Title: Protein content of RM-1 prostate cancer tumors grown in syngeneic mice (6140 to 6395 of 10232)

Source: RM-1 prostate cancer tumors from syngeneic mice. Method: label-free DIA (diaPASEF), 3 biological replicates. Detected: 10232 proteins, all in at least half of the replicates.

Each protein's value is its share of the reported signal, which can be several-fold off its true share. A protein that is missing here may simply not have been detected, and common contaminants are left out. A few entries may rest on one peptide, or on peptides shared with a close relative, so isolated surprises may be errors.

gene	protein_id	description	amount (ppm)	detected_in
Slc49a4	Q8BFQ6	Solute carrier family 49 member 4	8.3	3/3
Ttk	P35761	Dual specificity protein kinase TTK	8.3	3/3
Elk3	P41971	ETS domain-containing protein Elk-3	8.3	3/3
Tdp1	Q8BJ37	Tyrosyl-DNA phosphodiesterase 1	8.3	3/3
Myo5b	P21271	Unconventional myosin-Vb	8.3	3/3
Errfi1	Q99JZ7	ERBB receptor feedback inhibitor 1	8.3	3/3
Psmg4	P0C7N9	Proteasome assembly chaperone 4	8.3	3/3
Ccpg1	Q640L3	Cell cycle progression protein 1	8.3	3/3
Nsmce2	Q91VT1	E3 SUMO-protein ligase NSE2	8.3	3/3
Slc2a5	Q9WV38	Solute carrier family 2, facilitated glucose transporter member 5	8.2	3/3
Hipk2	Q9QZR5	Homeodomain-interacting protein kinase 2	8.2	3/3
Nfkbia	Q9Z1E3	NF-kappa-B inhibitor alpha	8.2	3/3
Xrcc4	Q924T3	DNA repair protein XRCC4	8.2	3/3
Znf280d	Q68FE8	Zinc finger protein 280D	8.2	3/3
Epg5	Q80TA9	Ectopic P granules protein 5 homolog	8.2	3/3
Cox11	Q6P8I6	Cytochrome c oxidase assembly protein COX11, mitochondrial	8.2	3/3
Katnb1	Q8BG40	Katanin p80 WD40 repeat-containing subunit B1	8.2	3/3
Tns3	Q5SSZ5	Tensin-3	8.2	3/3
Stk26	Q99JT2	Serine/threonine-protein kinase 26	8.2	3/3
Taf8	Q9EQH4	Transcription initiation factor TFIID subunit 8	8.2	3/3
Rassf2	Q8BMS9	Ras association domain-containing protein 2	8.2	3/3
Ubtd2	Q6PGH0	Ubiquitin domain-containing protein 2	8.2	3/3
Skap2	Q3UND0	Src kinase-associated phosphoprotein 2	8.2	3/3
Spc24	Q9D083	Kinetochore protein Spc24	8.2	3/3
Tceal8	Q9CZY2	Transcription elongation factor A protein-like 8	8.2	3/3
Mzt2	Q9CQ25	Mitotic-spindle organizing protein 2	8.2	3/3
Znf740	Q6NZQ6	Zinc finger protein 740	8.2	3/3
Tle5	P63002	TLE family member 5	8.2	3/3
Rpp21	Q8R040	Ribonuclease P protein subunit p21	8.2	3/3
Mast4	Q811L6	Microtubule-associated serine/threonine-protein kinase 4	8.2	3/3
Dusp11	Q6NXK5	RNA/RNP complex-1-interacting phosphatase	8.1	3/3
Shcbp1	Q9Z179	SHC SH2 domain-binding protein 1	8.1	3/3
Ahr	P30561	Aryl hydrocarbon receptor	8.1	3/3
Zfp292	Q9Z2U2	Zinc finger protein 292	8.1	3/3
Wwtr1	Q9EPK5	WW domain-containing transcription regulator protein 1	8.1	3/3
Tep1	P97499	Telomerase protein component 1	8.1	3/3
Msrb2	Q78J03	Methionine-R-sulfoxide reductase B2, mitochondrial	8.1	3/3
Tpcn2	Q8BWC0	Two pore channel protein 2	8.1	3/3
Ccnd3	P30282	G1/S-specific cyclin-D3	8.1	3/3
H2ax	P27661	Histone H2AX	8.1	3/3
Antxr1	Q9CZ52	Anthrax toxin receptor 1	8.1	3/3
Tmem68	Q9D850	DGAT1/2-independent enzyme synthesizing storage lipids	8.1	3/3
Ly6a	P05533	Lymphocyte antigen 6A-2/6E-1	8.1	3/3
Slc26a11	Q80ZD3	Sodium-independent sulfate anion transporter	8.1	3/3
Sirt5	Q8K2C6	NAD-dependent protein deacylase sirtuin-5, mitochondrial	8.1	3/3
Esrp2	Q8K0G8	Epithelial splicing regulatory protein 2	8.1	3/3
Irf5	P56477	Interferon regulatory factor 5	8.1	3/3
Arhgap30	Q640N3	Rho GTPase-activating protein 30	8.1	3/3
Polr3h	Q9D2C6	DNA-directed RNA polymerase III subunit RPC8	8.1	3/3
Ncoa2	Q61026	Nuclear receptor coactivator 2	8.1	3/3
Birc5	O70201	Baculoviral IAP repeat-containing protein 5	8.1	3/3
Smn1	P97801	Survival motor neuron protein	8.1	3/3
Atp6v1e2	Q9D593	V-type proton ATPase subunit E 2	8.1	2/3
Ddx55	Q6ZPL9	ATP-dependent RNA helicase DDX55	8.1	3/3
Osbpl1a	Q91XL9	Oxysterol-binding protein-related protein 1	8.1	3/3
Dsn1	Q9CYC5	Kinetochore-associated protein DSN1 homolog	8.1	3/3
Bri3	P28662	Membrane protein BRI3	8.1	3/3
Kras	P32883	GTPase KRas	8.1	3/3
Cdc42ep5	Q9Z0X0	Cdc42 effector protein 5	8.1	3/3
Mettl6	Q8BVH9	tRNA N(3)-cytidine methyltransferase METTL6	8.1	3/3
Scin	Q60604	Scinderin	8	3/3
Cutc	Q9D8X1	Copper homeostasis protein cutC homolog	8	3/3
Rnaseh1	O70338	Ribonuclease H1	8	3/3
Steap2	Q8BWB6	Metalloreductase STEAP2	8	3/3
Med11	Q9D8C6	Mediator of RNA polymerase II transcription subunit 11	8	3/3
Pxdc1	Q8JZU6	PX domain-containing protein 1	8	3/3
Fam89b	Q9QUI1	Leucine repeat adapter protein 25	8	3/3
Anapc10	Q8K2H6	Anaphase-promoting complex subunit 10	8	3/3
Bsdc1	Q80Y55	BSD domain-containing protein 1	8	3/3
Gna14	P30677	Guanine nucleotide-binding protein subunit alpha-14	8	3/3
Arpp19	P56212	cAMP-regulated phosphoprotein 19	8	3/3
Ubr3	Q5U430	E3 ubiquitin-protein ligase UBR3	8	3/3
Pptc7	Q6NVE9	Protein phosphatase PTC7 homolog	8	3/3
Scamp5	Q9JKD3	Secretory carrier-associated membrane protein 5	8	3/3
Zgpat	Q8VDM1	Zinc finger CCCH-type with G patch domain-containing protein	8	3/3
Lrp10	Q7TQH7	Low-density lipoprotein receptor-related protein 10	8	3/3
Pop5	Q9DB28	Ribonuclease P/MRP protein subunit POP5	8	3/3
Adgrg1	Q8K209	Adhesion G-protein coupled receptor G1	8	3/3
Ccdc171	E9Q1U1	Coiled-coil domain-containing protein 171	8	3/3
Nlrp10	Q8CCN1	NACHT, LRR and PYD domains-containing protein 10	8	3/3
Pex1	Q5BL07	Peroxisomal ATPase PEX1	8	3/3
Cep41	Q99NF3	Centrosomal protein of 41 kDa	8	3/3
Dpt	Q9QZZ6	Dermatopontin	8	3/3
Cox10	Q8CFY5	Protoheme IX farnesyltransferase, mitochondrial	8	3/3
Traf7	Q922B6	E3 ubiquitin-protein ligase TRAF7	8	3/3
Cbr3	Q8K354	Carbonyl reductase [NADPH] 3	8	3/3
Slc23a2	Q9EPR4	Solute carrier family 23 member 2	7.9	3/3
Kctd1	Q5M956	BTB/POZ domain-containing protein KCTD1	7.9	3/3
Mis12	Q9CY25	Protein MIS12 homolog	7.9	3/3
Rcor3	Q6PGA0	REST corepressor 3	7.9	3/3
Usp6nl	Q80XC3	USP6 N-terminal-like protein	7.9	3/3
Sav1	Q8VEB2	Protein salvador homolog 1	7.9	3/3
Nthl1	O35980	Endonuclease III-like protein 1	7.9	3/3
Vcan	Q62059	Versican core protein	7.9	3/3
Apoc2	Q05020	Apolipoprotein C-II	7.9	3/3
Rgs19	Q9CX84	Regulator of G-protein signaling 19	7.9	3/3
Cmip	Q9D486	C-Maf-inducing protein	7.9	3/3
Mtrf1l	Q8BJU9	Peptide chain release factor 1-like, mitochondrial	7.9	3/3
Tex30	Q3TUU5	Testis-expressed protein 30	7.9	3/3
Cyp4f3	Q99N16	Cytochrome P450 4F3	7.9	3/3
Clec2i	Q9WVF9	C-type lectin domain family 2 member I	7.9	3/3
Map2k7	Q8CE90	Dual specificity mitogen-activated protein kinase kinase 7	7.9	3/3
Chka	O54804	Choline kinase alpha	7.9	3/3
Cyb5r4	Q3TDX8	Cytochrome b5 reductase 4	7.9	3/3
Znf239	P24399	Zinc finger protein 239	7.9	3/3
Wdr7	Q920I9	WD repeat-containing protein 7	7.8	3/3
Irf9	Q61179	Interferon regulatory factor 9	7.8	3/3
Naa40	Q8VE10	N-alpha-acetyltransferase 40	7.8	3/3
Prg2	Q61878	Bone marrow proteoglycan	7.8	3/3
Stx2	Q00262	Syntaxin-2	7.8	3/3
Palm3	A2TJV2	Paralemmin-3	7.8	2/3
Dhrsx	Q8VBZ0	Polyprenol dehydrogenase	7.8	3/3
Zcchc7	B1AX39	Zinc finger CCHC domain-containing protein 7	7.8	3/3
Tnfaip8l1	Q8K288	Tumor necrosis factor alpha-induced protein 8-like protein 1	7.8	3/3
Cd84	Q18PI6	SLAM family member 5	7.8	3/3
Miga2	Q8BK03	Mitoguardin 2	7.8	3/3
Shld1	Q9D112	Shieldin complex subunit 1	7.8	3/3
Flcn	Q8QZS3	Folliculin	7.8	3/3
C2cd5	Q7TPS5	C2 domain-containing protein 5	7.8	3/3
Bmp1	P98063	Bone morphogenetic protein 1	7.8	3/3
Hs3st2	Q673U1	Heparan sulfate glucosamine 3-O-sulfotransferase 2	7.8	2/3
Tfap2a	P34056	Transcription factor AP-2-alpha	7.8	3/3
Arid4b	A2CG63	AT-rich interactive domain-containing protein 4B	7.8	3/3
Aven	Q9D9K3	Cell death regulator Aven	7.8	3/3
Csnk1g2	Q8BVP5	Casein kinase I isoform gamma-2	7.8	3/3
Ogg1	O08760	N-glycosylase/DNA lyase	7.8	3/3
Tmem53	Q9D0Z3	Transmembrane protein 53	7.8	3/3
Sipa1l1	Q8C0T5	Signal-induced proliferation-associated 1-like protein 1	7.8	3/3
Entpd6	Q3U0P5	Ectonucleoside triphosphate diphosphohydrolase 6	7.8	3/3
Adat2	Q6P6J0	tRNA-specific adenosine deaminase 2	7.7	3/3
Arhgap27	A2AB59	Rho GTPase-activating protein 27	7.7	3/3
Atp6v0c	P63082	V-type proton ATPase 16 kDa proteolipid subunit c	7.7	3/3
Gzma	P11032	Granzyme A	7.7	3/3
Ccdc61	Q3UJV1	Centrosomal protein CCDC61	7.7	3/3
Rab29	Q91YQ1	Ras-related protein Rab-7L1	7.7	3/3
Pus7l	Q8CE46	Pseudouridylate synthase PUS7L	7.7	3/3
Fbxo7	Q3U7U3	F-box only protein 7	7.7	3/3
Tsnax	Q9QZE7	Translin-associated protein X	7.7	3/3
Trafd1	Q3UDK1	TRAF-type zinc finger domain-containing protein 1	7.7	3/3
Ssh1	Q76I79	Protein phosphatase Slingshot homolog 1	7.7	3/3
Mmadhc	Q99LS1	Cobalamin trafficking protein CblD	7.7	3/3
Ebag9	Q9D0V7	Receptor-binding cancer antigen expressed on SiSo cells	7.7	3/3
Atg12	Q9CQY1	Ubiquitin-like protein ATG12	7.7	3/3
Podxl	Q9R0M4	Podocalyxin	7.7	3/3
Topbp1	Q6ZQF0	DNA topoisomerase 2-binding protein 1	7.7	3/3
Idua	P48441	Alpha-L-iduronidase	7.7	3/3
Med9	Q8VCS6	Mediator of RNA polymerase II transcription subunit 9	7.7	3/3
Slc38a7	Q8BWH0	Sodium-coupled neutral amino acid transporter 7	7.7	3/3
Tmem177	Q8BPE4	Transmembrane protein 177	7.7	3/3
Casp2	P29594	Caspase-2	7.7	3/3
Wdr59	Q8C0M0	GATOR2 complex protein WDR59	7.7	3/3
Herc2	Q4U2R1	E3 ubiquitin-protein ligase HERC2	7.6	3/3
Uvrag	Q8K245	UV radiation resistance-associated protein	7.6	3/3
Dtx2	Q8R3P2	Probable E3 ubiquitin-protein ligase DTX2	7.6	3/3
Rab2b	P59279	Ras-related protein Rab-2B	7.6	3/3
Trit1	Q80UN9	tRNA dimethylallyltransferase	7.6	3/3
Nek6	Q9ES70	Serine/threonine-protein kinase Nek6	7.6	3/3
Cyb561a3	Q6P1H1	Lysosomal membrane ascorbate-dependent ferrireductase CYB561A3	7.6	3/3
Afg2b	A0A7N9VSG0	ATPase family gene 2 protein homolog B	7.6	3/3
Knstrn	Q9D9Z1	Small kinetochore-associated protein	7.6	3/3
Ferry3	Q91YN0	FERRY endosomal RAB5 effector complex subunit 3	7.6	3/3
Osbpl2	Q8BX94	Oxysterol-binding protein-related protein 2	7.6	3/3
Chst12	Q99LL3	Carbohydrate sulfotransferase 12	7.6	3/3
Tbc1d23	Q8K0F1	TBC1 domain family member 23	7.6	3/3
Cyld	Q80TQ2	Ubiquitin carboxyl-terminal hydrolase CYLD	7.6	3/3
Mocs2	Q9Z224	Molybdopterin synthase sulfur carrier subunit	7.6	3/3
Dusp4	Q8BFV3	Dual specificity protein phosphatase 4	7.6	3/3
Mpdz	Q8VBX6	Multiple PDZ domain protein	7.6	3/3
Mertk	Q60805	Tyrosine-protein kinase Mer	7.6	3/3
Dhrs3	O88876	Short-chain dehydrogenase/reductase 3	7.6	3/3
Nol4l	Q6DIB4	Nucleolar protein 4-like	7.6	3/3
Chek2	Q9Z265	Serine/threonine-protein kinase Chk2	7.6	3/3
Foxp4	Q9DBY0	Forkhead box protein P4	7.6	3/3
Actr6	Q9D864	Actin-related protein 6	7.6	3/3
Furin	P23188	Furin	7.6	3/3
Bnip3l	Q9Z2F7	BCL2/adenovirus E1B 19 kDa protein-interacting protein 3-like	7.6	3/3
Trim41	Q5NCC3	E3 ubiquitin-protein ligase TRIM41	7.6	3/3
Herpud1	Q9JJK5	Homocysteine-responsive endoplasmic reticulum-resident ubiquitin-like domain member 1 protein	7.5	3/3
Plekhh3	Q8VCE9	Pleckstrin homology domain-containing family H member 3	7.5	3/3
Accs	A2AIG8	1-aminocyclopropane-1-carboxylate synthase-like protein 1	7.5	3/3
Csnk1e	Q9JMK2	Casein kinase I isoform epsilon	7.5	3/3
Cfap418	Q3UJP5	Cilia- and flagella-associated protein 418	7.5	3/3
Sdhaf3	Q8BQU3	Succinate dehydrogenase assembly factor 3, mitochondrial	7.5	3/3
Kdm3a	Q6PCM1	Lysine-specific demethylase 3A	7.5	3/3
P01648	P01648	Ig kappa chain V-V region HP 91A3	7.5	3/3
Fcgr4	A0A0B4J1G0	Low affinity immunoglobulin gamma Fc region receptor III-A	7.5	3/3
Tmem147	Q9CQG6	BOS complex subunit TMEM147	7.5	3/3
Dnajb14	Q149L6	DnaJ homolog subfamily B member 14	7.5	3/3
Znf148	Q61624	Zinc finger protein 148	7.5	3/3
Aagab	Q8R2R3	Alpha- and gamma-adaptin-binding protein p34	7.4	3/3
Myo10	F8VQB6	Unconventional myosin-X	7.4	3/3
Plekhf2	Q91WB4	Pleckstrin homology domain-containing family F member 2	7.4	3/3
Garnl3	Q3V0G7	GTPase-activating Rap/Ran-GAP domain-like protein 3	7.4	3/3
Mob3a	Q8BSU7	MOB kinase activator 3A	7.4	3/3
Rufy3	Q9D394	Protein RUFY3	7.4	3/3
Pex19	Q8VCI5	Peroxisomal biogenesis factor 19	7.4	3/3
Polk	Q9QUG2	DNA polymerase kappa	7.4	3/3
Pvalb	P32848	Parvalbumin alpha	7.4	2/3
Alkbh6	Q8K2U2	Probable RNA/DNA demethylase ALKBH6	7.4	3/3
Vamp2	P63044	Vesicle-associated membrane protein 2	7.4	3/3
Bcl9	Q9D219	B-cell CLL/lymphoma 9 protein	7.4	3/3
Fam107b	Q3TGF2	Protein FAM107B	7.4	3/3
Tipin	Q91WA1	TIMELESS-interacting protein	7.4	3/3
Prepl	Q8C167	Prolyl endopeptidase-like	7.4	3/3
Dnajc21	E9Q8D0	DnaJ homolog subfamily C member 21	7.4	3/3
Fabp9	O08716	Fatty acid-binding protein 9	7.4	3/3
Bcar3	Q9QZK2	Breast cancer anti-estrogen resistance protein 3 homolog	7.4	3/3
Rnf25	Q9QZR0	E3 ubiquitin-protein ligase RNF25	7.4	3/3
Msl2	Q69ZF8	E3 ubiquitin-protein ligase MSL2	7.4	3/3
Sord	Q64442	Sorbitol dehydrogenase	7.4	3/3
Coro2a	Q8C0P5	Coronin-2A	7.3	3/3
Litaf	Q9JLJ0	Lipopolysaccharide-induced tumor necrosis factor-alpha factor homolog	7.3	3/3
Lrba	Q9ESE1	Lipopolysaccharide-responsive and beige-like anchor protein	7.3	3/3
Ing5	Q9D8Y8	Inhibitor of growth protein 5	7.3	3/3
Crtc1	Q68ED7	CREB-regulated transcription coactivator 1	7.3	3/3
Rtp4	Q9ER80	Receptor-transporting protein 4	7.3	3/3
Aldh1l1	Q8R0Y6	Cytosolic 10-formyltetrahydrofolate dehydrogenase	7.3	3/3
Smad3	Q8BUN5	Mothers against decapentaplegic homolog 3	7.3	3/3
Incenp	Q9WU62	Inner centromere protein	7.3	3/3
Slc25a25	A2ASZ8	Mitochondrial adenyl nucleotide antiporter SLC25A25	7.3	3/3
Was	P70315	Actin nucleation-promoting factor WAS	7.3	3/3
Tdrd3	Q91W18	Tudor domain-containing protein 3	7.3	3/3
Zmynd11	Q8R5C8	Zinc finger MYND domain-containing protein 11	7.3	3/3
Prkd1	Q62101	Serine/threonine-protein kinase D1	7.3	3/3
St3gal4	Q91Y74	CMP-N-acetylneuraminate-beta-galactosamide-alpha-2,3-sialyltransferase 4	7.3	3/3
Ap5b1	Q3TAP4	AP-5 complex subunit beta-1	7.3	3/3
Bcl2	P10417	Apoptosis regulator Bcl-2	7.2	3/3
Polr3k	Q9CQZ7	DNA-directed RNA polymerase III subunit RPC10	7.2	3/3
Dip2a	Q8BWT5	Disco-interacting protein 2 homolog A	7.2	3/3
Map3k7	Q62073	Mitogen-activated protein kinase kinase kinase 7	7.2	3/3
Inpp5a	Q7TNC9	Inositol polyphosphate-5-phosphatase A	7.2	3/3
Tdrd6	P61407	Tudor domain-containing protein 6	7.2	3/3
Rbm47	Q91WT8	RNA-binding protein 47	7.2	3/3
Mdm2	P23804	E3 ubiquitin-protein ligase Mdm2	7.2	3/3
Nsd3	Q6P2L6	Histone-lysine N-methyltransferase NSD3	7.2	3/3
Nat2	P50295	Arylamine N-acetyltransferase 2	7.2	3/3
Fcn1	O70165	Ficolin-1	7.2	3/3
Cplx2	P84086	Complexin-2	7.2	3/3
Slc6a8	Q8VBW1	Sodium- and chloride-dependent creatine transporter 1	7.2	3/3
Dok2	O70469	Docking protein 2	7.2	3/3
Proz	Q9CQW3	Vitamin K-dependent protein Z	7.2	3/3
Tead3	P70210	Transcriptional enhancer factor TEF-5	7.2	3/3
Themis2	Q91YX0	Protein THEMIS2	7.2	3/3
Edem1	Q925U4	ER degradation-enhancing alpha-mannosidase-like protein 1	7.2	3/3
Rgl2	Q61193	Ral guanine nucleotide dissociation stimulator-like 2	7.2	3/3
Rc3h1	Q4VGL6	Roquin-1	7.2	3/3
Ccr1	P51675	C-C chemokine receptor type 1	7.2	3/3
Hexim2	Q3TVI4	Protein HEXIM2	7.2	3/3
Pgam2	O70250	Phosphoglycerate mutase 2	7.2	3/3
Lrrc45	Q8CIM1	Leucine-rich repeat-containing protein 45	7.2	3/3
Tubgcp6	G5E8P0	Gamma-tubulin complex component 6	7.2	3/3
Aen	Q9CZI9	Apoptosis-enhancing nuclease	7.2	3/3
Ifi44	Q8BV66	Interferon-induced protein 44	7.2	3/3
Tusc1	Q673H1	Tumor suppressor candidate gene 1 protein homolog	7.2	3/3
Fibp	Q9JI19	Acidic fibroblast growth factor intracellular-binding protein	7.2	3/3
Pigx	Q99LV7	GPI alpha-1,4-mannosyltransferase I, stabilizing subunit	7.2	3/3